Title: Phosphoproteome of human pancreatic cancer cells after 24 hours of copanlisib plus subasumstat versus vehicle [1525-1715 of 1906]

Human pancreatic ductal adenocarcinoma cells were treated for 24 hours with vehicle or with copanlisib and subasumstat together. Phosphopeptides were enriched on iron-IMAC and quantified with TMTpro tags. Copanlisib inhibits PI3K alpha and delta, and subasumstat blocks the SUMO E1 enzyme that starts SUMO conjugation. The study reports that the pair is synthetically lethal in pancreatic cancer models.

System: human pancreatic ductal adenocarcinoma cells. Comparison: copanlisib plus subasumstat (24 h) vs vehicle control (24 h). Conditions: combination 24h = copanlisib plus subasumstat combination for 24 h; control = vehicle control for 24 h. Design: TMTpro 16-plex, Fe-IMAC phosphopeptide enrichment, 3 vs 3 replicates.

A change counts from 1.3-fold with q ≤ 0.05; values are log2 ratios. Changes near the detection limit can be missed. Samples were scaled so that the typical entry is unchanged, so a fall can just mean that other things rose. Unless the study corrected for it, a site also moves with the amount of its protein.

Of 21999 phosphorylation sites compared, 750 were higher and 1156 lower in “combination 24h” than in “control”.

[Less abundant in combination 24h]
ATPase family AAA domain-containing protein 2 (ATAD2 S1302) [Q6PL18]	-0.8, 3/3 agree
Torsin-1A-interacting protein 2 (TOR1AIP2 S13) [Q8NFQ8]	-0.8, 3/3 agree
Bromodomain adjacent to zinc finger domain protein 1A (BAZ1A S1402) [Q9NRL2]	-0.8, 3/3 agree
SRSF protein kinase 2 (SRPK2 S496) [P78362]	-0.8, 3/3 agree
Activity-dependent neuroprotector homeobox protein 2 (ADNP2 T866) [Q6IQ32]	-0.8, 3/3 agree
Chromosome alignment-maintaining phosphoprotein 1 (CHAMP1 S452) [Q96JM3]	-0.8, 3/3 agree
Centromere protein C (CENPC S684) [Q03188]	-0.8, 3/3 agree
Vimentin (VIM S55) [P08670]	-0.8, 3/3 agree
PHD finger protein 3 (PHF3 S1084) [Q92576]	-0.8, 3/3 agree
Myristoylated alanine-rich C-kinase substrate (MARCKS S27) [P29966]	-0.8, 3/3 agree
Kanadaptin (SLC4A1AP S478) [Q9BWU0]	-0.8, 3/3 agree
Thyroid receptor-interacting protein 11 (TRIP11 S464) [Q15643]	-0.8, 3/3 agree
Abl interactor 2 (ABI2 S227) [Q9NYB9]	-0.8, 3/3 agree
Protein timeless homolog (TIMELESS S1121) [Q9UNS1]	-0.8, 3/3 agree
Protein LYRIC (MTDH S295) [Q86UE4]	-0.8, 3/3 agree
Zinc finger protein SNAI1 (SNAI1 S92) [O95863]	-0.8, 3/3 agree
F-box only protein 28 (FBXO28 S344) [Q9NVF7]	-0.8, 3/3 agree
Proliferation marker protein Ki-67 (MKI67 T2352) [P46013]	-0.8, 3/3 agree
Trinucleotide repeat-containing gene 6A protein (TNRC6A S943) [Q8NDV7]	-0.8, 3/3 agree
Importin subunit alpha-1 (KPNA2 S62) [P52292]	-0.8, 3/3 agree
Protein ELYS (AHCTF1 S1847) [Q8WYP5]	-0.8, 3/3 agree
Claspin (CLSPN S205) [Q9HAW4]	-0.8, 3/3 agree
Epidermal growth factor receptor (EGFR Y1110) [P00533]	-0.8, 3/3 agree
Zinc finger protein with KRAB and SCAN domains 5 (ZKSCAN5 S335) [Q9Y2L8]	-0.8, 3/3 agree
Myb-binding protein 1A (MYBBP1A T1227) [Q9BQG0]	-0.8, 3/3 agree
Girdin (CCDC88A S1387) [Q3V6T2]	-0.8, 3/3 agree
PHD finger protein 20 (PHF20 S488) [Q9BVI0]	-0.8, 3/3 agree
Centromere protein F (CENPF S1255) [P49454]	-0.8, 3/3 agree
Sarcolemmal membrane-associated protein (SLMAP S452) [Q14BN4]	-0.8, 3/3 agree
DmX-like protein 2 (DMXL2 S1857) [Q8TDJ6]	-0.8, 3/3 agree
Ubiquitin carboxyl-terminal hydrolase 36 (USP36 S546) [Q9P275]	-0.8, 3/3 agree
Histone-lysine N-methyltransferase, H3 lysine-36 specific (NSD1 S822) [Q96L73]	-0.8, 3/3 agree
Zinc finger MYM-type protein 2 (ZMYM2 S305) [Q9UBW7]	-0.8, 3/3 agree
DEP domain-containing protein 1B (DEPDC1B S160) [Q8WUY9]	-0.8, 3/3 agree
MAP7 domain-containing protein 1 (MAP7D1 T813) [Q3KQU3]	-0.8, 3/3 agree
Protein FAM208B (FAM208B S1302) [A0A2R8YH03]	-0.8, 3/3 agree
Proliferation marker protein Ki-67 (MKI67 S3082) [P46013]	-0.8, 3/3 agree
Histone-lysine N-methyltransferase EHMT2 (EHMT2 S246) [Q96KQ7]	-0.8, 3/3 agree
E3 ubiquitin-protein ligase TRIP12 (TRIP12 S1063) [A0A6Q8PHK0]	-0.8, 3/3 agree
Protein phosphatase 1 regulatory subunit 12B (PPP1R12B S687) [O60237]	-0.8, 3/3 agree
Protein LYRIC (MTDH S323) [Q86UE4]	-0.8, 3/3 agree
Kinesin-like protein (KIF26A S1262) [Q9ULI4]	-0.8, 3/3 agree
Eukaryotic translation initiation factor 4B (EIF4B S459) [P23588]	-0.8, 3/3 agree
High mobility group protein HMG-I/HMG-Y (HMGA1 T39) [P17096]	-0.8, 3/3 agree
Chromatin assembly factor 1 subunit B (CHAF1B T433) [Q13112]	-0.8, 3/3 agree
Claspin (CLSPN S958) [Q9HAW4]	-0.8, 3/3 agree
Mediator of DNA damage checkpoint protein 1 (MDC1 S1820) [Q14676]	-0.8, 3/3 agree
THO complex subunit 4 (ALYREF S8) [Q86V81]	-0.8, 3/3 agree
SMC5-SMC6 complex localization factor protein 2 (SLF2 S230) [Q8IX21]	-0.8, 3/3 agree
Centromere protein T (CENPT S345) [Q96BT3]	-0.8, 3/3 agree
Phosphatidylserine synthase 1 (PTDSS1 S439) [P48651]	-0.8, 3/3 agree
Condensin complex subunit 3 (NCAPG S390) [Q9BPX3]	-0.8, 3/3 agree
Actin nucleation-promoting factor WASL (WASL Y256) [O00401]	-0.8, 3/3 agree
Ribosomal RNA processing protein 1 homolog B (RRP1B S706) [Q14684]	-0.8, 3/3 agree
Thyroid hormone receptor-associated protein 3 (THRAP3 T874) [Q9Y2W1]	-0.8, 3/3 agree
Centromere protein F (CENPF S3054) [P49454]	-0.8, 3/3 agree
Claspin (CLSPN S67) [Q9HAW4]	-0.8, 3/3 agree
Kinesin-like protein KIF22 (KIF22 S412) [Q14807]	-0.8, 3/3 agree
Zinc finger protein 644 (ZNF644 S1000) [Q9H582]	-0.8, 3/3 agree
Zinc finger Ran-binding domain-containing protein 2 (ZRANB2 S181) [O95218]	-0.8, 3/3 agree
5'-3' DNA helicase ZGRF1 (ZGRF1 S877) [Q86YA3]	-0.8, 3/3 agree
Nucleoprotein TPR (TPR S1185) [P12270]	-0.8, 3/3 agree
Protein FAM64A (FAM64A S217) [I3L419]	-0.8, 3/3 agree
Structure-specific endonuclease subunit SLX4 (SLX4 S1453) [Q8IY92]	-0.8, 3/3 agree
Trinucleotide repeat-containing gene 18 protein (TNRC18 S1957) [O15417]	-0.8, 3/3 agree
1-phosphatidylinositol 4,5-bisphosphate phosphodiesterase beta-3 (PLCB3 S933) [Q01970]	-0.8, 3/3 agree
DNA polymerase zeta catalytic subunit (REV3L S1030) [O60673]	-0.8, 3/3 agree
Inner centromere protein (INCENP S197) [Q9NQS7]	-0.8, 3/3 agree
Nuclear ubiquitous casein and cyclin-dependent kinase substrate 1 (NUCKS1 S181) [Q9H1E3]	-0.8, 3/3 agree
WD repeat and HMG-box DNA-binding protein 1 (WDHD1 S394) [O75717]	-0.8, 3/3 agree
Treacle protein (TCOF1 S503) [Q13428]	-0.8, 3/3 agree
PC4 and SFRS1-interacting protein (PSIP1 S522) [O75475]	-0.8, 3/3 agree
Centromere protein C (CENPC S528) [Q03188]	-0.8, 3/3 agree
Myopalladin (MYPN S101) [Q86TC9]	-0.8, 3/3 agree
Protein ELYS (AHCTF1 S2060) [Q8WYP5]	-0.8, 3/3 agree
Telomere-associated protein RIF1 (RIF1 S2161) [Q5UIP0]	-0.8, 3/3 agree
Neuroblast differentiation-associated protein AHNAK (AHNAK Y964) [Q09666]	-0.8, 3/3 agree
Chromatin assembly factor 1 subunit A (CHAF1A S255) [Q13111]	-0.8, 3/3 agree
Kinase D-interacting substrate of 220 kDa (KIDINS220 T890) [Q9ULH0]	-0.8, 3/3 agree
Torsin-1A-interacting protein 2 (TOR1AIP2 S120) [Q8NFQ8]	-0.8, 3/3 agree
Anillin (ANLN S72) [Q9NQW6]	-0.8, 3/3 agree
Fanconi anemia group J protein (BRIP1 S128) [Q9BX63]	-0.8, 3/3 agree
Structure-specific endonuclease subunit SLX4 (SLX4 S1044) [Q8IY92]	-0.8, 3/3 agree
DNA topoisomerase 2-alpha (TOP2A S1476) [P11388]	-0.8, 3/3 agree
WD repeat and coiled-coil-containing protein (WDCP S299) [Q9H6R7]	-0.8, 3/3 agree
CASP8-associated protein 2 (CASP8AP2 S168) [Q9UKL3]	-0.8, 3/3 agree
Serine/threonine-protein kinase greatwall (MASTL S453) [Q96GX5]	-0.8, 3/3 agree
Protein FAM64A (FAM64A S16) [I3L419]	-0.8, 3/3 agree
Probable ATP-dependent RNA helicase DDX41 (DDX41 S619) [Q9UJV9]	-0.8, 3/3 agree
Zinc finger protein 202 (ZNF202 S33) [O95125]	-0.8, 3/3 agree
Ribosomal RNA processing protein 1 homolog B (RRP1B T515) [Q14684]	-0.8, 3/3 agree
GON-4-like protein (GON4L S346) [Q3T8J9]	-0.8, 3/3 agree
Zinc finger CCHC domain-containing protein 2 (ZCCHC2 S649 and/or S652) [Q9C0B9]	-0.8, 3/3 agree
Protein FAM83D (FAM83D S458) [Q9H4H8]	-0.8, 3/3 agree
Ribosome biogenesis protein BOP1 (BOP1 T197) [Q14137]	-0.8, 3/3 agree
E3 ubiquitin-protein ligase UHRF1 (UHRF1 S95) [Q96T88]	-0.8, 3/3 agree
Protein DEK (DEK S51) [P35659]	-0.8, 3/3 agree
Zinc finger and BTB domain-containing protein 2 (ZBTB2 S488) [Q8N680]	-0.8, 3/3 agree
Centrosomal protein of 131 kDa (CEP131 S105) [Q9UPN4]	-0.8, 3/3 agree
Chromodomain-helicase-DNA-binding protein 7 (CHD7 S768) [Q9P2D1]	-0.8, 3/3 agree
Prelamin-A/C (LMNA S414) [P02545]	-0.8, 3/3 agree
RNA-binding protein with serine-rich domain 1 (RNPS1 S4) [Q15287]	-0.8, 3/3 agree
Dol-P-Man:Man(5)GlcNAc(2)-PP-Dol alpha-1,3-mannosyltransferase (ALG3 S13) [Q92685]	-0.8, 3/3 agree
DNA ligase 1 (LIG1 S47) [P18858]	-0.8, 3/3 agree
Fanconi anemia group D2 protein (FANCD2 S1412) [Q9BXW9]	-0.8, 3/3 agree
Apoptotic chromatin condensation inducer in the nucleus (ACIN1 S714) [Q9UKV3]	-0.8, 3/3 agree
Cytoplasmic dynein 1 heavy chain 1 (DYNC1H1 S4368) [Q14204]	-0.8, 3/3 agree
Chromatin assembly factor 1 subunit A (CHAF1A S54) [Q13111]	-0.8, 3/3 agree
Centrosome-associated protein 350 (CEP350 S1061) [Q5VT06]	-0.8, 3/3 agree
Protein Niban 2 (NIBAN2 S681) [Q96TA1]	-0.8, 3/3 agree
Pleckstrin homology domain-containing family G member 3 (PLEKHG3 S741) [A1L390]	-0.8, 3/3 agree
Septin-9 (SEPTIN9 S327) [Q9UHD8]	-0.8, 3/3 agree
Acyl-CoA-binding domain-containing protein 5 (ACBD5 S262) [Q5T8D3]	-0.8, 3/3 agree
Delta(14)-sterol reductase LBR (LBR S97) [Q14739]	-0.8, 3/3 agree
Coiled-coil domain-containing protein 86 (CCDC86 T65) [Q9H6F5]	-0.8, 3/3 agree
28S rRNA (cytosine(4447)-C(5))-methyltransferase (NOP2 S812) [P46087]	-0.8, 3/3 agree
Rho GTPase-activating protein 39 (ARHGAP39 S303) [Q9C0H5]	-0.8, 3/3 agree
C2 domain-containing protein 5 (C2CD5 S295) [Q86YS7]	-0.8, 3/3 agree
FMR1-interacting protein NUFIP2 (NUFIP2 T571) [Q7Z417]	-0.8, 3/3 agree
Small ribosomal subunit protein eS28 (RPS28 S23) [P62857]	-0.8, 3/3 agree
RNA-binding protein 15 (RBM15 S741) [Q96T37]	-0.8, 3/3 agree
MAP7 domain-containing protein 1 (MAP7D1 S86) [Q3KQU3]	-0.8, 3/3 agree
Dol-P-Man:Man(5)GlcNAc(2)-PP-Dol alpha-1,3-mannosyltransferase (ALG3 S11) [Q92685]	-0.8, 3/3 agree
40S small subunit processome assembly factor 1 (FSAF1 S135) [Q8NDD1]	-0.8, 3/3 agree
Disks large-associated protein 4 (DLGAP4 T714) [Q9Y2H0]	-0.8, 3/3 agree
Inactive tyrosine-protein kinase PEAK1 (PEAK1 S854) [Q9H792]	-0.8, 3/3 agree
Transcriptional regulator ATRX (ATRX S1527) [P46100]	-0.8, 3/3 agree
Nuclear distribution protein nudE-like 1 (NDEL1 S194 and/or S198) [Q9GZM8]	-0.8, 3/3 agree
Choline-phosphate cytidylyltransferase A (PCYT1A S322) [P49585]	-0.8, 3/3 agree
E3 ubiquitin-protein ligase RING2 (RNF2 S2) [Q99496]	-0.8, 3/3 agree
ESF1 homolog (ESF1 S823) [Q9H501]	-0.8, 3/3 agree
BRCA1-associated RING domain protein 1 (BARD1 S330) [Q99728]	-0.8, 3/3 agree
Phosphatidylinositol-3,5-bisphosphate 3-phosphatase MTMR14 (MTMR14 S530) [Q8NCE2]	-0.8, 3/3 agree
Rab11 family-interacting protein 1 (RAB11FIP1 S545) [Q6WKZ4]	-0.8, 3/3 agree
Bromodomain-containing protein 8 (BRD8 S621) [Q9H0E9]	-0.8, 3/3 agree
Rac GTPase-activating protein 1 (RACGAP1 T580) [Q9H0H5]	-0.8, 3/3 agree
CAAX prenyl protease 1 homolog (ZMPSTE24 S298) [O75844]	-0.8, 3/3 agree
Paralemmin-1 (PALM S124) [O75781]	-0.8, 3/3 agree
Myb-related protein B (MYBL2 S393) [P10244]	-0.8, 3/3 agree
Histone H1.3 (H1-3 T4) [P16402]	-0.8, 3/3 agree
CCAAT/enhancer-binding protein zeta (CEBPZ S154) [Q03701]	-0.8, 3/3 agree
ATP-dependent RNA helicase DDX18 (DDX18 S74) [Q9NVP1]	-0.8, 3/3 agree
Ras-related protein Rab-13 (RAB13 S178) [P51153]	-0.7, 3/3 agree
Zinc finger protein 318 (ZNF318 T1847) [Q5VUA4]	-0.7, 3/3 agree
Protein FAM53C (FAM53C S162) [Q9NYF3]	-0.7, 3/3 agree
Pericentrin (PCNT S3257) [O95613]	-0.7, 3/3 agree
Reticulon-3 (RTN3 S575) [O95197]	-0.7, 3/3 agree
Caveolae-associated protein 2 (CAVIN2 S287) [O95810]	-0.7, 3/3 agree
Neutral amino acid transporter B(0) (SLC1A5 S493) [Q15758]	-0.7, 3/3 agree
Nuclear mitotic apparatus protein 1 (NUMA1 S1840) [Q14980]	-0.7, 3/3 agree
Kinesin-like protein KIF2A (KIF2A S140) [O00139]	-0.7, 3/3 agree
Eukaryotic translation initiation factor 4B (EIF4B S445) [P23588]	-0.7, 3/3 agree
Na(+)/H(+) exchange regulatory cofactor NHE-RF1 (NHERF1 S280) [O14745]	-0.7, 3/3 agree
MKI67 FHA domain-interacting nucleolar phosphoprotein (NIFK S218) [Q9BYG3]	-0.7, 3/3 agree
DNA-binding protein REPIN1 (REPIN1 S24) [Q9BWE0]	-0.7, 3/3 agree
Ubiquitin carboxyl-terminal hydrolase 34 (USP34 T3350) [Q70CQ2]	-0.7, 3/3 agree
Kinase D-interacting substrate of 220 kDa (KIDINS220 S1555) [Q9ULH0]	-0.7, 3/3 agree
Solute carrier family 45 member 4 (SLC45A4 S348) [Q5BKX6]	-0.7, 3/3 agree
RANBP2-like and GRIP domain-containing protein 5/6 (RGPD5 S781) [Q99666]	-0.7, 3/3 agree
Histone-lysine N-methyltransferase 2A (KMT2A S458) [Q03164]	-0.7, 3/3 agree
Bromo adjacent homology domain-containing 1 protein (BAHD1 S184) [Q8TBE0]	-0.7, 3/3 agree
Phosphofurin acidic cluster sorting protein 1 (PACS1 S495) [Q6VY07]	-0.7, 3/3 agree
Tyrosine-protein phosphatase non-receptor type 14 (PTPN14 S512) [Q15678]	-0.7, 3/3 agree
Lamin-B1 (LMNB1 S391) [P20700]	-0.7, 3/3 agree
Zinc finger protein 217 (ZNF217 S593) [O75362]	-0.7, 3/3 agree
Adenomatous polyposis coli protein (APC S2350) [P25054]	-0.7, 3/3 agree
Zinc finger CCCH domain-containing protein 3 (ZC3H3 S465) [Q8IXZ2]	-0.7, 3/3 agree
Rho GTPase-activating protein 11A (ARHGAP11A S719) [Q6P4F7]	-0.7, 3/3 agree
Hepatoma-derived growth factor-related protein 2 (HDGFL2 S640) [Q7Z4V5]	-0.7, 3/3 agree
Kinase D-interacting substrate of 220 kDa (KIDINS220 S1349) [Q9ULH0]	-0.7, 3/3 agree
Zinc finger and BTB domain-containing protein 21 (ZBTB21 S422) [Q9ULJ3]	-0.7, 3/3 agree
Ephrin type-A receptor 2 (EPHA2 Y594) [P29317]	-0.7, 3/3 agree
Protein LYRIC (MTDH S415) [Q86UE4]	-0.7, 3/3 agree
Proliferation marker protein Ki-67 (MKI67 S411) [P46013]	-0.7, 3/3 agree
Proliferation marker protein Ki-67 (MKI67 S579) [P46013]	-0.7, 3/3 agree
Inner centromere protein (INCENP S214) [Q9NQS7]	-0.7, 3/3 agree
Rho GTPase-activating protein 11A (ARHGAP11A S285) [Q6P4F7]	-0.7, 3/3 agree
Supervillin (SVIL S920) [O95425]	-0.7, 3/3 agree
BCL-6 corepressor-like protein 1 (BCORL1 S599) [Q5H9F3]	-0.7, 3/3 agree
Centrosomal protein of 295 kDa (CEP295 S914) [Q9C0D2]	-0.7, 3/3 agree
LIM domain and actin-binding protein 1 (LIMA1 S374) [Q9UHB6]	-0.7, 3/3 agree
Anaphase-promoting complex subunit 1 (ANAPC1 S686) [Q9H1A4]	-0.7, 3/3 agree
Nucleolar and spindle-associated protein 1 (NUSAP1 S101) [Q9BXS6]	-0.7, 3/3 agree
Lymphoid-specific helicase (HELLS S832) [Q9NRZ9]	-0.7, 3/3 agree
Nucleolar and coiled-body phosphoprotein 1 (NOLC1 S433) [Q14978]	-0.7, 3/3 agree
Proliferation marker protein Ki-67 (MKI67 S2344) [P46013]	-0.7, 3/3 agree
Histone-lysine N-methyltransferase NSD2 (NSD2 T110) [O96028]	-0.7, 3/3 agree
Calmodulin-regulated spectrin-associated protein 2 (CAMSAP2 S599) [Q08AD1]	-0.7, 3/3 agree
Occludin (OCLN S358) [Q16625]	-0.7, 3/3 agree
Macrophage immunometabolism regulator (MACIR S42) [Q96GV9]	-0.7, 3/3 agree
Proline/serine-rich coiled-coil protein 1 (PSRC1 S65) [Q6PGN9]	-0.7, 3/3 agree